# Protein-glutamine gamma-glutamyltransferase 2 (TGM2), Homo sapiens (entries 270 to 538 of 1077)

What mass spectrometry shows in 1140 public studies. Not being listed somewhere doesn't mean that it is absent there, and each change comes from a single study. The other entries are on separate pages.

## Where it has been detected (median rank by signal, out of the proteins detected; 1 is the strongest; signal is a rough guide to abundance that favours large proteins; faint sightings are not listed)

• dermal fibroblasts	#430 of 5300 (10 studies, middle half 230 to 660)
• kidney cortex	#400 of 4600 (2 studies, 360 to 440)
• bronchial epithelial cells (Homo sapiens with Severe acute respiratory syndrome coronavirus 2)	#430 of 5400 (1 study)
• distal colon	#230 of 1600 (1 study)
• Panc-1 cells	#460 of 5900 (6 studies, 320 to 750)
• proximal colon	#240 of 1600 (1 study)
• myospheres	#300 of 2500 (1 study)
• VL-17A cells	#470 of 6100 (1 study)
• macrophages	#360 of 3600 (2 studies, 340 to 380)
• HLE-B3 cells	#410 of 4600 (1 study)
• endometrial organoids	#200 of 1100 (1 study)
• Caki-1 cells	#260 of 1700 (2 studies, 92 to 420)
• bronchial epithelial cells (Homo sapiens with Severe acute respiratory syndrome-related coronavirus)	#460 of 5400 (1 study)
• foreskin fibroblasts	#340 of 3000 (3 studies, 250 to 1300)
• mitral valve	#270 of 1900 (2 studies, 140 to 400)
• uterine fluid	#310 of 2400 (1 study)
• H441 cells	#550 of 7600 (3 studies, 410 to 1400)
• gastric cancer cell lines	#560 of 7500 (1 study)
• bile	#290 of 2000 (2 studies, 260 to 330)
• bone marrow mesenchymal stromal cells	#460 of 4800 (2 studies, 360 to 550)
• EBC-1 cells	#470 of 5000 (2 studies, 370 to 570)
• U-87 MG cells	#480 of 5200 (4 studies, 250 to 1300)
• kidney	#360 of 3000 (9 studies, middle half 310 to 630)
• SW480 and SW620 cells	#410 of 3700 (1 study)
• A431 cells	#600 of 7900 (3 studies, 570 to 3200)
• MFM223 and MDA-MB-231 cells	#560 of 6900 (1 study)
• A375 cells	#510 of 5600 (16 studies, middle half 360 to 1100)
• ascending colon	#320 of 2300 (1 study)
• SNU-475 cells	#220 of 1000 (1 study)
• U2OS cells	#500 of 5200 (18 studies, middle half 300 to 730)
• medulla-derived Silk-Ovarioids	#170 of 580 (1 study)
• kidney tubulointerstitium	#570 of 6800 (1 study)
• SW1710 cells	#350 of 2500 (1 study)
• lentoid bodies	#650 of 8700 (1 study)
• thrombus	#300 of 1800 (2 studies, 250 to 350)
• choroid plexus organoids	#570 of 6300 (1 study)
• epidermal keratinocytes	#270 of 1300 (1 study)
• H1299 cells	#640 of 7300 (3 studies, 550 to 1500)
• colon mucosa	#460 of 3700 (4 studies, 340 to 850)
• cerebral arteries	#150 of 430 (1 study)
• glomerulus	#290 of 1400 (5 studies, 110 to 320)
• HCC827 cells	#510 of 4500 (2 studies, 340 to 670)
• A375R cells	#570 of 5600 (1 study)
• Huh1 cells	#580 of 5900 (2 studies, 340 to 810)
• H460 cells	#610 of 6500 (1 study)
• carotid atherosclerotic plaque	#420 of 3000 (2 studies, 120 to 710)
• infected red blood cells (Plasmodium falciparum with Homo sapiens)	#340 of 1900 (1 study)
• intracranial artery	#160 of 420 (1 study)
• skin fibroblasts	#500 of 4100 (9 studies, middle half 150 to 860)
• Caco-2 cells	#540 of 4900 (6 studies, 190 to 1700)
• Caco-2 cells (Homo sapiens with Severe acute respiratory syndrome coronavirus 2)	#570 of 5100 (4 studies, 200 to 880)
• astrocytes (Homo sapiens with Human immunodeficiency virus 1 with Severe acute respiratory syndrome coronavirus 2)	#600 of 5600 (1 study)
• PC-3 and PC-3M cells	#420 of 2600 (1 study)
• abdominal aorta	#200 of 600 (1 study)
• maternal-fetal contact region	#280 of 1200 (1 study)
• visceral adipose tissue	#400 of 2400 (2 studies, 290 to 500)
• skull bone marrow	#540 of 4300 (1 study)
• MD55A3 cells	#720 of 7700 (1 study)
• SNU-387 cells	#660 of 6300 (2 studies, 560 to 760)
• colon	#540 of 4300 (9 studies, middle half 260 to 610)
• lymph node perfusate	#320 of 1500 (1 study)
• lymph node	#380 of 2000 (1 study)
• olfactory neuroepithelial cells	#460 of 2900 (1 study)
• HCC1937 cells	#540 of 4100 (1 study)
• HCA2 fibroblasts	#380 of 2000 (1 study)
• MEG-01 cells	#730 of 7300 (2 studies, 480 to 980)
• A549 cells (Homo sapiens with Human adenovirus C serotype 5)	#640 of 5600 (1 study)
• vertebra bone marrow	#650 of 5400 (1 study)
• cortex-derived Silk-Ovarioids	#210 of 580 (1 study)
• A549-ACE2 cells (Homo sapiens with Severe acute respiratory syndrome coronavirus 2)	#680 of 5700 (3 studies, 200 to 1600)
• colon organoids	#780 of 7500 (1 study)
• SK-MEL-147 cells	#810 of 8000 (1 study)
• BJ fibroblasts	#460 of 2500 (1 study)
• left atrium	#660 of 5300 (1 study)
• skull	#590 of 4200 (2 studies, 580 to 610)
• pancreas	#620 of 4500 (5 studies, 470 to 800)
• A549-ACE2 cells (Homo sapiens with Severe acute respiratory syndrome-related coronavirus)	#710 of 5700 (1 study)
• OVCAR-8 cells	#610 of 4100 (2 studies, 570 to 640)
• subcutaneous adipose tissue	#590 of 3900 (3 studies, 470 to 1400)
• carotid artery	#440 of 2200 (1 study)
• HEL92.1.7 cells	#720 of 5800 (1 study)
• ABC-1 cells	#540 of 3300 (1 study)
• ileal surface epithelium	#310 of 1100 (1 study)
• sperm	#550 of 3300 (8 studies, middle half 310 to 1100)
• colon submucosa/wall	#530 of 3000 (1 study)
• meninges	#510 of 2800 (2 studies, 330 to 690)
• jejunal mucosa	#780 of 6400 (1 study)
• A1847 cells	#650 of 4400 (1 study)
• IMR-90 cells	#840 of 7500 (1 study)
• adipose-derived stem cells	#550 of 3100 (1 study)
• rectal cancer	#640 of 4000 (1 study)
• H4 cells	#730 of 5100 (1 study)
• Caki-2 cells	#310 of 910 (1 study)
• monocytes (Homo sapiens with Zika virus)	#550 of 2800 (1 study)
• bone marrow mesenchymal progenitor cells	#610 of 3500 (1 study)
• Huh7 cells (Homo sapiens with SARS coronavirus)	#830 of 6500 (1 study)
• inner annulus fibrosus	#320 of 970 (1 study)
• HBEC3-KT cells	#710 of 4600 (1 study)
• colorectal adenoma	#760 of 5200 (2 studies, 710 to 800)
• OE33 cells	#710 of 4600 (2 studies, 480 to 950)
• PNT1A cells	#780 of 5300 (1 study)
• HFFF-TERT fibroblasts (Homo sapiens with Vaccinia virus)	#900 of 6900 (2 studies, 440 to 1400)
• vertebra	#820 of 5700 (1 study)
• Hep3B2.1-7 cells	#880 of 6600 (1 study)
• HFFF-TERT fibroblasts	#900 of 6900 (2 studies, 430 to 1400)
• aortic valve	#680 of 3800 (1 study)
• pelvis bone marrow	#810 of 5500 (1 study)
• WM-266-4 cells	#550 of 2500 (1 study)
• sonicate fluid	#480 of 1900 (2 studies, 280 to 680)
• pleura	#820 of 5500 (1 study)
• articular cartilage	#680 of 3800 (2 studies, 300 to 1100)
• KURAMOCHI cells	#800 of 5100 (1 study)
• HK-2 cells	#760 of 4600 (2 studies, 210 to 1300)
• surgical drain fluid	#460 of 1700 (1 study)
• LPS141 cells	#930 of 6600 (1 study)
• NCI-H838 cells	#650 of 3100 (1 study)
• synovial fibroblasts	#740 of 4100 (2 studies, 720 to 760)
• pancreatic stellate cells	#420 of 1300 (1 study)
• oral squamous cell carcinoma	#780 of 4600 (1 study)
• kidney organoids	#760 of 4200 (1 study)
• Huh7 cells (Homo sapiens with MERS coronavirus)	#980 of 6900 (1 study)
• sputum	#510 of 1800 (3 studies, 200 to 1500)
• PANC-1 and stellate cell co-culture	#560 of 2200 (1 study)
• skeletal muscle interstitial fluid	#240 of 380 (1 study)
• colorectal cancer organoids	#950 of 6200 (3 studies, 860 to 2000)
• amniotic fluid cells	#510 of 1800 (3 studies, 480 to 520)
• Burkitt lymphoma tumor	#850 of 4900 (1 study)
• mural thrombus	#510 of 1700 (1 study)
• iPSC-derived microglia	#850 of 4800 (4 studies, 240 to 2400)
• breast tumor	#700 of 3200 (9 studies, middle half 570 to 820)
• transplanted colon organoids	#1000 of 6700 (1 study)
• iPSC-derived cardiac cells	#1000 of 6800 (1 study)
• nasal secretions	#460 of 1400 (1 study)
• thyroid	#550 of 1900 (2 studies, 390 to 710)
• medulloblastoma tumor	#1100 of 8300 (1 study)
• trigeminal ganglion	#600 of 2300 (1 study)
• RCC4 cells	#1000 of 6300 (1 study)
• medulloblastoma	#1100 of 7700 (2 studies)
• meningioma	#420 of 1100 (1 study)
• pancreatic islets	#890 of 4700 (3 studies, 880 to 1100)
• vertebral bone	#250 of 360 (1 study)
• pelvis	#970 of 5400 (1 study)
• NP/inner annulus fibrosus	#420 of 990 (1 study)
• intestine	#640 of 2400 (2 studies, 80 to 1200)
• RMG-1 cells	#670 of 2500 (1 study)
• motor cortex	#730 of 3000 (1 study)
• K562 cells	#1000 of 5900 (23 studies, middle half 730 to 1500)
• duodenum	#490 of 1300 (2 studies, 420 to 550)
• breast	#690 of 2600 (5 studies, 300 to 750)
• drain fluid	#520 of 1500 (1 study)
• A549-ACE2 cells	#1000 of 5700 (3 studies, 310 to 1800)
• NCI-H1975 cells	#1000 of 5500 (2 studies, 590 to 1400)
• retinal pigment epithelium	#1200 of 7100 (1 study)
• outer annulus fibrosus	#530 of 1500 (1 study)
• bronchial epithelial cells	#820 of 3600 (2 studies, 510 to 1100)
• HT-29 cells	#1200 of 7100 (6 studies, 150 to 2600)
• intestinal epithelial cell monolayers	#1000 of 5500 (1 study)
• pericytes (Homo sapiens with Human immunodeficiency virus 1 with Severe acute respiratory syndrome coronavirus 2)	#1100 of 6500 (1 study)
• SK-MEL-2 cells	#1100 of 6600 (1 study)
• pericytes	#1100 of 6500 (1 study)
• inner limiting membrane	#370 of 670 (1 study)
• esophagus	#970 of 4600 (4 studies, 810 to 2200)
• lens	#420 of 880 (2 studies, 410 to 440)
• epidermis	#620 of 1900 (1 study)
• RERF-LC-KJ cells	#820 of 3300 (1 study)
• Tig120 fibroblasts	#850 of 3500 (1 study)
• glioblastoma cells	#1000 of 4800 (4 studies, 770 to 2300)
• SCC13 cells	#960 of 4400 (1 study)
• embryoid bodies	#1300 of 7200 (1 study)
• infrarenal aorta	#720 of 2300 (1 study)
• gingival crevicular fluid (Homo sapiens with microbial community)	#740 of 2500 (1 study)
• circulating osteoprogenitor cells	#800 of 2900 (1 study)
• olfactory bulb	#830 of 3000 (2 studies, 590 to 1100)
• nucleus pulposus	#440 of 830 (1 study)
• kidney tubules	#1100 of 5000 (1 study)
• pericytes (Homo sapiens with Severe acute respiratory syndrome coronavirus 2)	#1200 of 6500 (1 study)
• imBMEP-A cells	#920 of 3500 (1 study)
• Huh7 cells	#1300 of 7300 (10 studies, middle half 1000 to 1600)
• soleus muscle	#940 of 3600 (1 study)
• intestinal organoid monolayers (Homo sapiens with microbial community)	#1300 of 6300 (1 study)
• brainstem	#1000 of 4000 (1 study)
• retina	#1000 of 4100 (2 studies, 940 to 1100)
• LN-229 cells	#700 of 2000 (2 studies, 700 to 710)
• A431/CCKBR cells	#960 of 3500 (1 study)
• tubulointerstitium	#580 of 1300 (1 study)
• HepAD38 cells	#1100 of 4400 (1 study)
• SK-OV-3 cells	#1000 of 3900 (5 studies, 180 to 2300)
• intervertebral disc	#620 of 1400 (1 study)
• SGBS preadipocytes	#850 of 2600 (1 study)
• HepG2 cells	#1300 of 6200 (19 studies, middle half 1000 to 2300)
• H1975 cells	#920 of 3000 (1 study)
• head and neck squamous cell carcinoma tumor	#1600 of 9200 (1 study)
• prostate tumor orthograft (Homo sapiens with Mus musculus)	#930 of 3000 (1 study)
• pheochromocytoma cells	#1000 of 3600 (1 study)
• SiHa cells	#650 of 1400 (1 study)
• vertebral bone marrow	#480 of 760 (1 study)
• PEO1 cells	#1400 of 6300 (1 study)
• cultured cancer cells	#1600 of 8300 (1 study)
• THP-1 macrophages (Homo sapiens with Vaccinia virus)	#1500 of 7200 (1 study)
• ovary	#1100 of 3600 (2 studies, 560 to 1600)
• Huh7 cells (Homo sapiens with Severe acute respiratory syndrome coronavirus 2)	#1400 of 5900 (2 studies, 950 to 1800)
• seminal vesicle	#770 of 1800 (1 study)
• skeletal muscle	#860 of 2300 (14 studies, middle half 680 to 1100)
• differentiated SH-SY5Y cells	#660 of 1300 (1 study)
• CA1 region of hippocampus	#1300 of 5300 (1 study)
• UPMM2 cells	#1000 of 3000 (1 study)
• fibroblasts (Homo sapiens with human cytomegalovirus)	#1500 of 6600 (1 study)
• H226 cells	#1100 of 3100 (1 study)
• tonsil	#1100 of 3600 (2 studies, 940 to 1300)
• melanoma	#1600 of 7300 (3 studies, 1200 to 2800)
• HFE145 cells	#930 of 2400 (1 study)
• dental pulp stem cells	#1300 of 4400 (1 study)
• spleen	#1100 of 3200 (1 study)
• myotubes	#1300 of 4800 (1 study)
• 2102Ep cells	#1100 of 3200 (1 study)
• brown adipocytes	#1100 of 3100 (1 study)
• paraganglioma	#1100 of 3500 (1 study)
• SH-SY5Y cells	#1700 of 7500 (4 studies, 740 to 3000)
• dorsolateral prefrontal cortex	#1000 of 2800 (1 study)
• AC16 cells (Homo sapiens with Severe acute respiratory syndrome coronavirus 2)	#1300 of 4400 (1 study)
• anterior lens capsule	#1500 of 5500 (1 study)
• jejunal enterocytes	#1600 of 6200 (1 study)
• KGN cells	#1300 of 4100 (3 studies, 510 to 2100)
• LM3 cells	#1500 of 5300 (1 study)
• THP-1 macrophages	#1400 of 4800 (9 studies, middle half 1000 to 1800)
• iPSC-derived retinal pigment epithelium	#1800 of 7600 (1 study)
• enteroids	#1600 of 6300 (1 study)
• high-grade glioma	#1200 of 3500 (2 studies, 900 to 1600)
• mammary gland	#650 of 950 (1 study)
• prefrontal cortex	#2000 of 8500 (1 study)
• keratinocytes	#1500 of 4600 (2 studies, 270 to 2700)
• skeletal muscle fibers	#1100 of 2400 (4 studies, 720 to 1500)
• perirhinal cortex	#1600 of 4900 (1 study)
• 3D intestinal model	#740 of 1100 (1 study)
• oral squamous cell carcinoma tissue	#930 of 1700 (1 study)
• BT-549 cells	#1600 of 4800 (3 studies, 630 to 2200)
• HFF cells infected with parasites (Toxoplasma gondii with Homo sapiens)	#1500 of 4000 (1 study)
• CHP-212 cells	#1000 of 1900 (1 study)
• skeletal muscle myotubes	#1400 of 3400 (2 studies, 620 to 2100)
• VCaP cells	#1900 of 6300 (2 studies, 1800 to 1900)
• T47D cells	#1600 of 4300 (2 studies, 810 to 2300)
• skin	#1500 of 4100 (6 studies, 640 to 2000)
• Ewing sarcoma xenograft tumors (Homo sapiens with Mus musculus)	#1800 of 5600 (1 study)
• SUM159PT cells	#1900 of 6000 (4 studies, 1400 to 2600)
• cultured breast cell line	#2000 of 6900 (1 study)
• melanoma tumor	#1300 of 2700 (1 study)
• epithelial cells	#1300 of 2900 (1 study)
• teratoma	#1400 of 3400 (1 study)
• adipocytes	#1500 of 3700 (2 studies, 360 to 2600)
• entorhinal cortex	#1700 of 4800 (1 study)
• hippocampus	#1600 of 4200 (3 studies, 1300 to 1800)
• SUIT-2.028 cells	#1000 of 1700 (1 study)
• brain	#1700 of 4700 (5 studies, 1400 to 2600)
• ERα-CALUX cells	#1700 of 4700 (1 study)
• hematopoietic stem cells	#1500 of 3500 (1 study)
• THP-1 cells	#1600 of 3900 (5 studies, 1300 to 3500)
• testis	#1600 of 3900 (2 studies, 830 to 2400)
• C3A cells	#1500 of 3400 (1 study)
• endometrium	#1600 of 4000 (1 study)
• anus	#1300 of 2600 (1 study)
• exocrine pancreas	#2000 of 5800 (2 studies, 1700 to 2300)
• cancer cell lines	#2200 of 6900 (2 studies, 140 to 4200)
• blastocyst	#2000 of 5800 (1 study)
• substantia nigra	#1900 of 5000 (2 studies, 1600 to 2100)
• occipital cortex	#1700 of 3800 (1 study)
• premotor cortex	#1600 of 3700 (1 study)
• HFE cells	#1100 of 1700 (1 study)
• giant cell tumor of bone cells	#2300 of 7000 (1 study)
• middle temporal gyrus	#1600 of 3200 (1 study)